## XP_003125148.1 – T-complex protein 1 subunit delta in Sus scrofa

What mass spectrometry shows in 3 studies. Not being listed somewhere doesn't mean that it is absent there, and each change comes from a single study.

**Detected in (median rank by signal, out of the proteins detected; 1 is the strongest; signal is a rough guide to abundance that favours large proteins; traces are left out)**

muscle satellite cells — #260 of 2700 (1 study)
skeletal muscle (thigh) — #390 of 1700 (1 study)
skeletal muscle (upper arm) — #400 of 1600 (1 study)
skeletal muscle — #440 of 1800 (2 studies, 350 to 520)
heart — #480 of 1300 (2 studies, 400 to 560)
triceps brachii muscle — #460 of 950 (1 study)
biceps femoris muscle — #500 of 910 (1 study)